**Cfhr2 – Complement factor H-related 2 in Mus musculus [A0A668KLU9]**

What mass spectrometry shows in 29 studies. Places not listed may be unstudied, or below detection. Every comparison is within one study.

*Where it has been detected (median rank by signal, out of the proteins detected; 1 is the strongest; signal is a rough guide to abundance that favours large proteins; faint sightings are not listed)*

- synovial fluid  #260 of 2000 (1 study)
- blood serum  #180 of 660 (2 studies, 110 to 250)
- efferent mesenteric lymph  #150 of 350 (1 study)
- afferent mesenteric lymph  #150 of 330 (1 study)
- cerebrospinal fluid  #430 of 1900 (4 studies, 220 to 500)
- tendon  #740 of 2300 (1 study)
- thoracic aorta  #2300 of 7900 (1 study)
- adipose tissue  #3200 of 6500 (1 study)
- bloodstream-form parasites (Trypanosoma brucei brucei with Mus musculus)  #2900 of 5300 (1 study)
- kidney glomerulus  #3800 of 8800 (1 study)
- heart  #3500 of 5900 (1 study)
- kidney  #3900 of 6100 (2 studies, 2600 to 5100)
- liver  #4100 of 6100 (6 studies, 2400 to 5900)
- kidney tubules  #4200 of 6600 (1 study)
- glomeruli  #6500 of 9700 (1 study)

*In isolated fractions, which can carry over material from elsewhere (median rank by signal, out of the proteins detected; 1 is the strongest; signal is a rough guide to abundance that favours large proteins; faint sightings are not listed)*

- blood serum, chylomicrons  #22 of 320 (1 study)
- blood serum, VLDL  #48 of 960 (1 study)
- blood serum, HDL  #73 of 610 (1 study)
- Engelbreth-Holm-Swarm sarcoma, extracellular matrix  #240 of 1600 (1 study)

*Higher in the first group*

- kidney of adult mice; unilateral ureteral obstruction vs sham operation: quantified only in UUO (n=5)
- isolated glomeruli of mice; anti-THSD7A IgG vs control IgG, in wild-type mice: 1.7x (n=7)
- whole lung of C57BL/6 mice; old (24 months) vs young (3 months): 2.6x (n=4)
- back skin of mice; old vs young: 1.6x (n=4)
- spleen of C57BL/6J mice; 4 weeks vs 1 week of age: 2.5x (n=10)
- spleen of C57BL/6J mice; 8 weeks vs 4 weeks of age: 1.9x (n=10)

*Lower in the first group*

- blood plasma of haptoglobin-knockout mice; 12 days after Trypanosoma brucei brucei infection vs before infection, in haptoglobin-knockout mice: 1.7x (n=3)
- liver of mice; partial hepatectomy vs control: 1.7x (n=7)